# protein-serine/threonine phosphatase (PpD3) in Drosophila melanogaster

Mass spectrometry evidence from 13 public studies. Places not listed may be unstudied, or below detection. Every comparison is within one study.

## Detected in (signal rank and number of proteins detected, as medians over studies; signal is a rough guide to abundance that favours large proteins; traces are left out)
S2R+ cells [no. 420 of 4200 (1 study)]
testis [no. 580 of 5700 (1 study)]
embryo [no. 370 of 1600 (1 study)]
S2 cells (Drosophila melanogaster with Cricket paralysis virus) [no. 540 of 1400 (1 study)]
S2 cells [no. 610 of 1400 (1 study)]
whole body [no. 1400 of 4900 (2 studies, 1100 to 1700)]
larva [no. 1400 of 5100 (2 studies, 1100 to 1800)]
head [no. 1700 of 5300 (3 studies, 1500 to 2200)]
prepupa [no. 2400 of 6900 (1 study)]

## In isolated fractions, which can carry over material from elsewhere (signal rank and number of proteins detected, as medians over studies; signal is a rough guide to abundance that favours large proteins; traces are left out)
L2-4 cells, cytoplasm [no. 430 of 3300 (1 study)]
L2-4 cells, membranes [no. 800 of 3900 (1 study)]
L2-4 cells, chromatin [no. 920 of 3400 (1 study)]
L2-4 cells, soluble nuclear extract [no. 980 of 3800 (1 study)]

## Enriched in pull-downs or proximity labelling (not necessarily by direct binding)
cytosolic V5-TurboID vs lacZ without TurboID [NeutrAvidin pull-downs of biotinylated proteins from fat body of Drosophila melanogaster larvae 6 h after wing imaginal disc ablation]: quantified only in cytosolic V5-TurboID (n=3)
cytosolic V5-TurboID vs lacZ without TurboID [NeutrAvidin pull-downs of biotinylated proteins from fat body of non-ablated Drosophila melanogaster larvae, sampled at the 0 h time point]: quantified only in cytosolic V5-TurboID (n=3)
dSTING-MiniTurbo pull-down vs EGFP control [streptavidin pull-downs of biotinylated proteins from Drosophila S2 cells]: 2.2× (n=6)